## Arabidopsis thaliana TOZ Protein TORMOZ EMBRYO DEFECTIVE [Q9LFE2]

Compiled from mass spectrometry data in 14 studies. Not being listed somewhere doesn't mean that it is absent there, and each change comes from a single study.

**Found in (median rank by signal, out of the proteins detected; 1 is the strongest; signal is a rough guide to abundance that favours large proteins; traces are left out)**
* mature pollen | no. 2300 of 3700 (1 study)
* root | no. 3300 of 6400 (2 studies, 2900 to 3700)
* cell suspension culture | no. 2900 of 4800 (1 study)
* cultured cells | no. 3000 of 5100 (2 studies, 2000 to 4000)
* leaf | no. 2900 of 4300 (1 study)
* seedling | no. 3900 of 6100 (1 study)

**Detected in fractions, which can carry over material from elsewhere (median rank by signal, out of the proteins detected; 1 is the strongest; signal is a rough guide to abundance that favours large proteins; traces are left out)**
* inflorescence, nuclei-enriched extract | no. 460 of 3200 (1 study)

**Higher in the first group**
* phosphate vs phosphate-starved, in Arabidopsis thaliana suspension cell cultures: 2.5× (n=4)
* phosphite vs phosphate-starved, in Arabidopsis thaliana suspension cell cultures: 2.1× (n=4)
* imbibed (48 h) vs freshly harvested seeds, polysomal fraction, in seeds of Arabidopsis thaliana accession Col-0: 4.5× (n=3)
* 150 mM NaCl for 2 days vs untreated, in Col-0, in seedlings of Arabidopsis thaliana Col-0: quantified only in Col-0 salt (n=3)

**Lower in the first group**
* Cvi-0 vs Col-0, imbibed seeds, monosomal fraction, in seeds of Arabidopsis thaliana accession Cvi-0 vs seeds of Arabidopsis thaliana accession Col-0: 4.3× (n=3)
* Cvi-0 vs Col-0, imbibed seeds, polysomal fraction, in seeds of Arabidopsis thaliana accession Cvi-0 vs seeds of Arabidopsis thaliana accession Col-0: 3.6× (n=3)
* nitrogen starvation vs control with nitrogen, in Arabidopsis thaliana Col-0 plants: 3.5× (n=4)
* nitrogen starvation vs control with nitrogen, in atg5 knockout, in Arabidopsis thaliana plants: 5.4× (n=4)
* nitrogen starvation vs control with nitrogen, in atg8 nine-gene mutant, in Arabidopsis thaliana plants: quantified only in atg8 control (n=4)

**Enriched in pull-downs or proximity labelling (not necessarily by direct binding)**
* VRN1-FLAG line #37 IP vs IP in wild type without the transgene, in anti-FLAG immunoprecipitates from crosslinked nuclei of Arabidopsis thaliana seedlings: 18× (n=2)
* TurboID-ROP6 pull-down vs TurboID-YFP alone, both mock-treated, in streptavidin pull-downs from 7-day-old Arabidopsis thaliana seedlings expressing TurboID-Venus-ROP6 vs streptavidin pull-downs from 7-day-old Arabidopsis thaliana seedlings expressing TurboID-YFP: 5.9× (n=3)